== Proteome of circulating acute myeloid leukemia cells from human patients before ATRA/valproic acid treatment (1 to 345 of 5529) ==

Leukemic blasts were enriched from the peripheral blood of patients with non-promyelocytic acute myeloid leukemia by density-gradient separation, taken before they began a regimen of all-trans retinoic acid (ATRA), valproic acid and theophylline. ATRA is a vitamin A derivative that drives myeloid differentiation, and valproic acid inhibits histone deacetylases. Patients who later responded to treatment and those who did not are combined here. Protein levels come from the unlabelled patient signal, measured alongside a heavy-isotope-labelled reference mix of leukemia cell lines.

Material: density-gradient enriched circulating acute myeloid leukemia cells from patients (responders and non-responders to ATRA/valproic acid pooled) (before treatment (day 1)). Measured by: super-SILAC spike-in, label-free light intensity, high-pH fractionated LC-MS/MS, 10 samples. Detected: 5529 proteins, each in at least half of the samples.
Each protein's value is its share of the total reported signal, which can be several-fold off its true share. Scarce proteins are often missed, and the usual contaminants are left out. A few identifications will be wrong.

symbol,accession,protein,abundance (ppm)
ACTB,P60709,"Actin, cytoplasmic 1",35000
H2AC18/H2AC20,Q6FI13,Histone H2A type 2-A,34000
H2BC14,Q99879,Histone H2B type 1-M,32000
H4C1,P62805,Histone H4,31000
MPO,P05164,Myeloperoxidase,22000
VIM,P08670,Vimentin,13000
LYZ,P61626,Lysozyme C,12000
ANXA1,P04083,Annexin A1,11000
ENO1,P06733,Alpha-enolase,8200
H3C15,Q71DI3,Histone H3.2,8200
MYH9,P35579,Myosin-9,8100
GAPDH,P04406,Glyceraldehyde-3-phosphate dehydrogenase,8100
CSE1L,P55060,Exportin-2,7300
ATP5F1B,P06576,"ATP synthase F(1) complex subunit beta, mitochondrial",6900
H3C1/H3-4/H3-5,P68431,Histone H3.1,6100
HSPD1,P10809,"60 kDa heat shock protein, mitochondrial",5800
HNRNPA2B1,P22626,Heterogeneous nuclear ribonucleoproteins A2/B1,5300
ATP5F1A,P25705,"ATP synthase F(1) complex subunit alpha, mitochondrial",5200
NCL,P19338,Nucleolin,5100
FLNA,P21333,Filamin-A,4900
HNRNPU,Q00839,Heterogeneous nuclear ribonucleoprotein U,4700
LMNB1,P20700,Lamin-B1,4600
TUBB4B,P68371,Tubulin beta-4B chain,4500
CTSG,P08311,Cathepsin G,4500
HSP90AA1,P07900,Heat shock protein HSP 90-alpha,4400
H1-5,P16401,Histone H1.5,4400
HNRNPK,P61978,Heterogeneous nuclear ribonucleoprotein K,4300
ANXA6,P08133,Annexin A6,4300
H1-2,P16403,Histone H1.2,4200
EEF1A1/EEF1A1P5,P68104,Elongation factor 1-alpha 1,4100
CALR,P27797,Calreticulin,4100
HSPA8,P11142,Heat shock cognate 71 kDa protein,3900
AHNAK,Q09666,Neuroblast differentiation-associated protein AHNAK,3900
ACTA1/ACTC1/ACTA2/…,P68133,"Actin, alpha skeletal muscle",3800
PRKDC,P78527,DNA-dependent protein kinase catalytic subunit,3800
PPIA,P62937,Peptidyl-prolyl cis-trans isomerase A,3600
S100A9,P06702,Protein S100-A9,3600
ANXA2/ANXA2P2,P07355,Annexin A2,3500
CLTC,Q00610,Clathrin heavy chain 1,3400
CFL1,P23528,Cofilin-1,3300
TPM3,P06753,Tropomyosin alpha-3 chain,3200
HNRNPA1/HNRNPA1L2,P09651,Heterogeneous nuclear ribonucleoprotein A1,3100
LCP1,P13796,Plastin-2,3100
PKM,P14618,Pyruvate kinase PKM,3100
MACROH2A1,O75367,Core histone macro-H2A.1,3000
EEF2,P13639,Elongation factor 2,3000
CORO1A,P31146,Coronin-1A,3000
TUBA1B,P68363,Tubulin alpha-1B chain,3000
HSP90B1,P14625,Endoplasmin,3000
TLN1,Q9Y490,Talin-1,2900
CAT,P04040,Catalase,2900
MSN,P26038,Moesin,2800
PDIA3,P30101,Protein disulfide-isomerase A3,2800
NPM1,P06748,Nucleophosmin,2700
P4HB,P07237,Protein disulfide-isomerase,2700
HSPA5,P11021,Endoplasmic reticulum chaperone BiP,2600
TKT,P29401,Transketolase,2600
HNRNPM,P52272,Heterogeneous nuclear ribonucleoprotein M,2500
S100A8,P05109,Protein S100-A8,2400
MDH2,P40926,"Malate dehydrogenase, mitochondrial",2400
IDH2,P48735,"Isocitrate dehydrogenase [NADP], mitochondrial",2300
HSP90AB1,P08238,Heat shock protein HSP 90-beta,2300
ACTN4,O43707,Alpha-actinin-4,2300
PRTN3,P24158,Myeloblastin,2300
HNRNPC,P07910,Heterogeneous nuclear ribonucleoproteins C1/C2,2300
HNRNPD,Q14103,Heterogeneous nuclear ribonucleoprotein D0,2200
H2BC21,Q16778,Histone H2B type 2-E,2200
SFPQ,P23246,"Splicing factor, proline- and glutamine-rich",2200
XRCC5,P13010,X-ray repair cross-complementing protein 5,2100
HSPA1B/HSPA1A,P0DMV9,Heat shock 70 kDa protein 1B,2100
YWHAZ,P63104,14-3-3 protein zeta/delta,2100
DDX39B,Q13838,Spliceosome RNA helicase DDX39B,2100
PFN1,P07737,Profilin-1,2000
GANAB,Q14697,Neutral alpha-glucosidase AB,2000
PARP1,P09874,Poly [ADP-ribose] polymerase 1,2000
DHX9,Q08211,ATP-dependent RNA helicase A,2000
HADHA,P40939,"Trifunctional enzyme subunit alpha, mitochondrial",2000
HBD,P02042,Hemoglobin subunit delta,1900
AK2,P54819,"Adenylate kinase 2, mitochondrial",1900
HNRNPH1,P31943,Heterogeneous nuclear ribonucleoprotein H,1900
PGK1,P00558,Phosphoglycerate kinase 1,1900
RPN1,P04843,Dolichyl-diphosphooligosaccharide--protein glycosyltransferase subunit 1,1900
ITGB2,P05107,Integrin beta-2,1900
VCP,P55072,Transitional endoplasmic reticulum ATPase,1800
SERPINB1,P30740,Leukocyte elastase inhibitor,1800
PRG2,P13727,Bone marrow proteoglycan,1800
TPI1,P60174,Triosephosphate isomerase,1800
CANX,P27824,Calnexin,1800
H3-3A,P84243,Histone H3.3,1700
SLC25A6,P12236,ADP/ATP translocase 3,1700
HNRNPL,P14866,Heterogeneous nuclear ribonucleoprotein L,1700
ARHGDIB,P52566,Rho GDP-dissociation inhibitor 2,1700
NONO,Q15233,Non-POU domain-containing octamer-binding protein,1600
CTSD,P07339,Cathepsin D,1600
GLUD1/GLUD2,P00367,"Glutamate dehydrogenase 1, mitochondrial",1600
RPSA,P08865,Small ribosomal subunit protein uS2,1600
XRCC6,P12956,X-ray repair cross-complementing protein 6,1600
GSTP1,P09211,Glutathione S-transferase P,1600
LDHA,P00338,L-lactate dehydrogenase A chain,1600
PLEC,Q15149,Plectin,1600
HNRNPA3,P51991,Heterogeneous nuclear ribonucleoprotein A3,1600
CAP1,Q01518,Adenylyl cyclase-associated protein 1,1500
MNDA,P41218,Myeloid cell nuclear differentiation antigen,1500
TALDO1,P37837,Transaldolase,1500
HMGB2,P26583,High mobility group protein B2,1500
PTBP1,P26599,Polypyrimidine tract-binding protein 1,1500
RACK1,P63244,Small ribosomal subunit protein RACK1,1500
DDX17,Q92841,Probable ATP-dependent RNA helicase DDX17,1400
RPS27A/UBB/UBC,P62979,Ubiquitin-ribosomal protein eS31 fusion protein,1400
ALDOA,P04075,Fructose-bisphosphate aldolase A,1400
AZU1,P20160,Azurocidin,1400
H2AC6,Q93077,Histone H2A type 1-C,1400
CALM3/CALM2/CALM1,P0DP25,Calmodulin-3,1400
UBA1,P22314,Ubiquitin-like modifier-activating enzyme 1,1400
TUFM,P49411,"Elongation factor Tu, mitochondrial",1400
PRPF8,Q6P2Q9,Pre-mRNA-processing-splicing factor 8,1300
PRDX3,P30048,"Thioredoxin-dependent peroxide reductase, mitochondrial",1300
HNRNPR,O43390,Heterogeneous nuclear ribonucleoprotein R,1300
RPLP1,P05386,Large ribosomal subunit protein P1,1300
HNRNPUL2,Q1KMD3,Heterogeneous nuclear ribonucleoprotein U-like protein 2,1300
TUBB,P07437,Tubulin beta chain,1300
RPN2,P04844,Dolichyl-diphosphooligosaccharide--protein glycosyltransferase subunit 2,1300
RPLP2,P05387,Large ribosomal subunit protein P2,1300
TPP1,O14773,Tripeptidyl-peptidase 1,1200
SLC25A3,Q00325,Solute carrier family 25 member 3,1200
ILF3,Q12906,Interleukin enhancer-binding factor 3,1200
NUMA1,Q14980,Nuclear mitotic apparatus protein 1,1200
SNRNP200,O75643,U5 small nuclear ribonucleoprotein 200 kDa helicase,1200
MATR3,P43243,Matrin-3,1200
H2AZ2/H2AZ1,Q71UI9,Histone H2A.V,1200
GSN,P06396,Gelsolin,1200
CA1,P00915,Carbonic anhydrase 1,1200
HADHB,P55084,"Trifunctional enzyme subunit beta, mitochondrial",1200
LDHB,P07195,L-lactate dehydrogenase B chain,1200
CLIC1,O00299,Chloride intracellular channel protein 1,1100
HP1BP3,Q5SSJ5,Heterochromatin protein 1-binding protein 3,1100
RPS3,P23396,Small ribosomal subunit protein uS3,1100
S100A11,P31949,Protein S100-A11,1100
SF3B3,Q15393,Splicing factor 3B subunit 3,1100
RBBP4,Q09028,Histone-binding protein RBBP4,1100
ILF2,Q12905,Interleukin enhancer-binding factor 2,1100
LTF,P02788,Lactotransferrin,1100
HSPA9,P38646,"Stress-70 protein, mitochondrial",1100
MYL6,P60660,Myosin light polypeptide 6,1100
EEF1G,P26641,Elongation factor 1-gamma,1100
RPS5,P46782,Small ribosomal subunit protein uS7,1100
ACO2,Q99798,"Aconitate hydratase, mitochondrial",1100
RPS3A,P61247,Small ribosomal subunit protein eS1,1100
GNAI2,P04899,Guanine nucleotide-binding protein G(i) subunit alpha-2,1000
SRSF1,Q07955,Serine/arginine-rich splicing factor 1,1000
RPL3,P39023,Large ribosomal subunit protein uL3,1000
ACTN1,P12814,Alpha-actinin-1,1000
CS,O75390,"Citrate synthase, mitochondrial",1000
IQGAP1,P46940,Ras GTPase-activating-like protein IQGAP1,1000
ACTR3,P61158,Actin-related protein 3,1000
PDIA6,Q15084,Protein disulfide-isomerase A6,1000
PCBP1,Q15365,Poly(rC)-binding protein 1,1000
ECH1,Q13011,"Delta(3,5)-Delta(2,4)-dienoyl-CoA isomerase, mitochondrial",990
YWHAE,P62258,14-3-3 protein epsilon,990
PRDX2,P32119,Peroxiredoxin-2,980
LRPPRC,P42704,"Leucine-rich PPR motif-containing protein, mitochondrial",970
SET,Q01105,Protein SET,970
RPL4,P36578,Large ribosomal subunit protein uL4,970
RPS4X,P62701,"Small ribosomal subunit protein eS4, X isoform",960
DYNC1H1,Q14204,Cytoplasmic dynein 1 heavy chain 1,950
ANXA5,P08758,Annexin A5,910
PGD,P52209,"6-phosphogluconate dehydrogenase, decarboxylating",910
UQCRC1,P31930,"Cytochrome b-c1 complex subunit 1, mitochondrial",910
ANXA3,P12429,Annexin A3,890
CBX3,Q13185,Chromobox protein homolog 3,890
TAGLN2,P37802,Transgelin-2,870
EFTUD2,Q15029,116 kDa U5 small nuclear ribonucleoprotein component,870
GPI,P06744,Glucose-6-phosphate isomerase,870
ANXA11,P50995,Annexin A11,870
FBL,P22087,rRNA 2'-O-methyltransferase fibrillarin,860
HLA-A,P04439,"HLA class I histocompatibility antigen, A alpha chain",860
NOP58,Q9Y2X3,Nucleolar protein 58,850
RBMX,P38159,"RNA-binding motif protein, X chromosome",850
PRDX1,Q06830,Peroxiredoxin-1,840
NOP56,O00567,Nucleolar protein 56,840
ACADVL,P49748,"Very long-chain specific acyl-CoA dehydrogenase, mitochondrial",840
ERH,P84090,Enhancer of rudimentary homolog,840
HSPE1,P61604,"10 kDa heat shock protein, mitochondrial",840
RPL7,P18124,Large ribosomal subunit protein uL30,840
RPL10,P27635,Large ribosomal subunit protein uL16,830
PHB2,Q99623,Prohibitin-2,830
SUN2,Q9UH99,SUN domain-containing protein 2,820
HNRNPF,P52597,Heterogeneous nuclear ribonucleoprotein F,820
SYNCRIP,O60506,Heterogeneous nuclear ribonucleoprotein Q,820
LMNB2,Q03252,Lamin-B2,810
COPA,P53621,Coatomer subunit alpha,810
EIF4A1,P60842,Eukaryotic initiation factor 4A-I,800
ANXA4,P09525,Annexin A4,800
ESYT1,Q9BSJ8,Extended synaptotagmin-1,790
RNASE3,P12724,Eosinophil cationic protein,790
S100A4,P26447,Protein S100-A4,790
ITGAM,P11215,Integrin alpha-M,790
U2AF2,P26368,Splicing factor U2AF 65 kDa subunit,790
UQCRC2,P22695,"Cytochrome b-c1 complex subunit 2, mitochondrial",790
ACAA2,P42765,"3-ketoacyl-CoA thiolase, mitochondrial",790
RPS18,P62269,Small ribosomal subunit protein uS13,790
ARHGDIA,P52565,Rho GDP-dissociation inhibitor 1,780
PTPRC,P08575,Receptor-type tyrosine-protein phosphatase C,780
RPLP0/RPLP0P6,P05388,Large ribosomal subunit protein uL10,780
ANP32A,P39687,Acidic leucine-rich nuclear phosphoprotein 32 family member A,770
PRPF19,Q9UMS4,Pre-mRNA-processing factor 19,770
SF3B1,O75533,Splicing factor 3B subunit 1,770
RPL5,P46777,Large ribosomal subunit protein uL18,770
ERP29,P30040,Endoplasmic reticulum resident protein 29,760
VDAC1,P21796,Non-selective voltage-gated ion channel VDAC1,760
FUS,P35637,RNA-binding protein FUS,750
SRSF2,Q01130,Serine/arginine-rich splicing factor 2,750
TOP2B,Q02880,DNA topoisomerase 2-beta,750
SPTAN1,Q13813,"Spectrin alpha chain, non-erythrocytic 1",750
RAN,P62826,GTP-binding nuclear protein Ran,750
SRSF3,P84103,Serine/arginine-rich splicing factor 3,740
GDI2,P50395,Rab GDP dissociation inhibitor beta,740
ETFA,P13804,"Electron transfer flavoprotein subunit alpha, mitochondrial",740
GPX1,P07203,Glutathione peroxidase 1,740
NNT,Q13423,"NAD(P) transhydrogenase, mitochondrial",740
RPS8,P62241,Small ribosomal subunit protein eS8,730
ACTG1,P63261,"Actin, cytoplasmic 2",730
HNRNPA0,Q13151,Heterogeneous nuclear ribonucleoprotein A0,720
ANXA7,P20073,Annexin A7,720
SPTBN1,Q01082,"Spectrin beta chain, non-erythrocytic 1",720
HMGB1/HMGB1P1,P09429,High mobility group protein B1,720
SAMHD1,Q9Y3Z3,Deoxynucleoside triphosphate triphosphohydrolase SAMHD1,710
HNRNPAB,Q99729,Heterogeneous nuclear ribonucleoprotein A/B,710
SF3B2,Q13435,Splicing factor 3B subunit 2,710
RPS7,P62081,Small ribosomal subunit protein eS7,710
PPIB,P23284,Peptidyl-prolyl cis-trans isomerase B,710
TCP1,P17987,T-complex protein 1 subunit alpha,710
WDR1,O75083,WD repeat-containing protein 1,700
EIF4A3,P38919,Eukaryotic initiation factor 4A-III,700
RNH1,P13489,Ribonuclease inhibitor,690
APMAP,Q9HDC9,Adipocyte plasma membrane-associated protein,690
PHB1,P35232,Prohibitin 1,690
PRDX6,P30041,Peroxiredoxin-6,680
RPS2,P15880,Small ribosomal subunit protein uS5,680
GOT2,P00505,"Aspartate aminotransferase, mitochondrial",680
HNRNPUL1,Q9BUJ2,Heterogeneous nuclear ribonucleoprotein U-like protein 1,680
KPNB1,Q14974,Importin subunit beta-1,670
DDOST,P39656,Dolichyl-diphosphooligosaccharide--protein glycosyltransferase 48 kDa subunit,670
PRKCSH,P14314,Glucosidase 2 subunit beta,670
HADH,Q16836,"Hydroxyacyl-coenzyme A dehydrogenase, mitochondrial",660
CYBB,P04839,NADPH oxidase 2,660
SND1,Q7KZF4,Staphylococcal nuclease domain-containing protein 1,660
APEX1,P27695,DNA repair nuclease/redox regulator APEX1,660
GSTK1,Q9Y2Q3,Glutathione S-transferase kappa 1,660
ACAT1,P24752,"Acetyl-CoA acetyltransferase, mitochondrial",650
IMMT,Q16891,MICOS complex subunit MIC60,650
RPS6,P62753,Small ribosomal subunit protein eS6,650
TPR,P12270,Nucleoprotein TPR,640
ELANE,P08246,Neutrophil elastase,640
TRIM28,Q13263,Transcription intermediary factor 1-beta,640
CCAR2,Q8N163,Cell cycle and apoptosis regulator protein 2,640
HSD17B10,Q99714,3-hydroxyacyl-CoA dehydrogenase type-2,640
ARPC1B,O15143,Actin-related protein 2/3 complex subunit 1B,630
SNRPD3,P62318,Small nuclear ribonucleoprotein Sm D3,630
B2M,P61769,Beta-2-microglobulin,630
PRDX5,P30044,"Peroxiredoxin-5, mitochondrial",620
RPL13,P26373,Large ribosomal subunit protein eL13,620
KHSRP,Q92945,Far upstream element-binding protein 2,620
HK1,P19367,Hexokinase-1,620
SDHA,P31040,"Succinate dehydrogenase [ubiquinone] flavoprotein subunit, mitochondrial",620
RPL27,P61353,Large ribosomal subunit protein eL27,620
ATP5PO,P48047,"ATP synthase peripheral stalk subunit OSCP, mitochondrial",610
CHD4,Q14839,Chromodomain-helicase-DNA-binding protein 4,610
DLD,P09622,"Dihydrolipoyl dehydrogenase, mitochondrial",610
NUP210,Q8TEM1,Nuclear pore membrane glycoprotein 210,610
ME2,P23368,"NAD-dependent malic enzyme, mitochondrial",600
GNB1,P62873,Guanine nucleotide-binding protein G(I)/G(S)/G(T) subunit beta-1,600
UGGT1,Q9NYU2,UDP-glucose:glycoprotein glucosyltransferase 1,600
SLC25A5,P05141,ADP/ATP translocase 2,600
DHX15,O43143,ATP-dependent RNA helicase DHX15,600
EPX,P11678,Eosinophil peroxidase,590
ACTR2,P61160,Actin-related protein 2,590
CCT8,P50990,T-complex protein 1 subunit theta,590
SUPT16H,Q9Y5B9,FACT complex subunit SPT16,590
EIF3A,Q14152,Eukaryotic translation initiation factor 3 subunit A,590
FERMT3,Q86UX7,Fermitin family homolog 3,590
CPT1A,P50416,"Carnitine O-palmitoyltransferase 1, liver isoform",590
VDAC3,Q9Y277,Non-selective voltage-gated ion channel VDAC3,590
GCA,P28676,Grancalcin,580
RPL23A,P62750,Large ribosomal subunit protein uL23,580
CAPZA1,P52907,F-actin-capping protein subunit alpha-1,580
ERLIN2,O94905,Erlin-2,580
COMT,P21964,Catechol O-methyltransferase,580
SOD2,P04179,"Superoxide dismutase [Mn], mitochondrial",570
SSB,P05455,Lupus La protein,570
TP53BP2,Q13625,Apoptosis-stimulating of p53 protein 2,570
PGAM1,P18669,Phosphoglycerate mutase 1,570
NDUFS1,P28331,"NADH-ubiquinone oxidoreductase 75 kDa subunit, mitochondrial",570
RPL7A,P62424,Large ribosomal subunit protein eL8,570
HDGF,P51858,Hepatoma-derived growth factor,560
VDAC2,P45880,Non-selective voltage-gated ion channel VDAC2,560
DEK,P35659,Protein DEK,560
PABPC1,P11940,Polyadenylate-binding protein 1,560
RNASE2,P10153,Non-secretory ribonuclease,560
TMPO,P42166,"Lamina-associated polypeptide 2, isoform alpha",560
CCT3,P49368,T-complex protein 1 subunit gamma,560
MT-CO2,P00403,Cytochrome c oxidase subunit 2,560
PA2G4,Q9UQ80,Proliferation-associated protein 2G4,550
DEFA1,P59665,Neutrophil defensin 1,550
MYO1G,B0I1T2,Unconventional myosin-Ig,550
CCT2,P78371,T-complex protein 1 subunit beta,550
CCT5,P48643,T-complex protein 1 subunit epsilon,540
EIF5A/EIF5AL1,P63241,Eukaryotic translation initiation factor 5A-1,540
YWHAG,P61981,14-3-3 protein gamma,540
PPP1CA,P62136,Serine/threonine-protein phosphatase PP1-alpha catalytic subunit,540
MYL12A,P19105,Myosin regulatory light chain 12A,530
HBG1,P69891,Hemoglobin subunit gamma-1,530
RPL30,P62888,Large ribosomal subunit protein eL30,530
HNRNPH3,P31942,Heterogeneous nuclear ribonucleoprotein H3,530
NIPSNAP3A,Q9UFN0,Protein NipSnap homolog 3A,530
SLC4A1,P02730,Band 3 anion transport protein,520
RPL10A,P62906,Large ribosomal subunit protein uL1,520
ALB,P02768,Albumin,520
PCBP2,Q15366,Poly(rC)-binding protein 2,520
CPNE1,Q99829,Copine-1,520
RAB11B/RAB11A,Q15907,Ras-related protein Rab-11B,510
RPS11,P62280,Small ribosomal subunit protein uS17,510
SMC1A,Q14683,Structural maintenance of chromosomes protein 1A,510
MAN2B1,O00754,Lysosomal alpha-mannosidase,510
RCC2,Q9P258,Protein RCC2,510
MCM3,P25205,DNA replication licensing factor MCM3,510
RALY,Q9UKM9,RNA-binding protein Raly,510
TSPO,P30536,Translocator protein,510
PDIA4,P13667,Protein disulfide-isomerase A4,500
STING1,Q86WV6,Stimulator of interferon genes protein,500
RPS19,P39019,Small ribosomal subunit protein eS19,500
RAC2,P15153,Ras-related C3 botulinum toxin substrate 2,500
SNRPD1,P62314,Small nuclear ribonucleoprotein Sm D1,500
PSAP,P07602,Prosaposin,500
LGALS1,P09382,Galectin-1,500
NUDT21,O43809,Cleavage and polyadenylation specificity factor subunit 5,490
ACLY,P53396,ATP-citrate synthase,490
MDH1,P40925,"Malate dehydrogenase, cytoplasmic",490
CCT6A,P40227,T-complex protein 1 subunit zeta,490
CYB5R3,P00387,NADH-cytochrome b5 reductase 3,490
STOM,P27105,Stomatin,480
FTL,P02792,Ferritin light chain,480
CCT7,Q99832,T-complex protein 1 subunit eta,480
MCM6,Q14566,DNA replication licensing factor MCM6,480
LBR,Q14739,Delta(14)-sterol reductase LBR,480

Histones, myeloperoxidase, lysozyme, cathepsin G and S100A9 rank near the top, consistent with immature myeloid cells carrying azurophil granule proteins.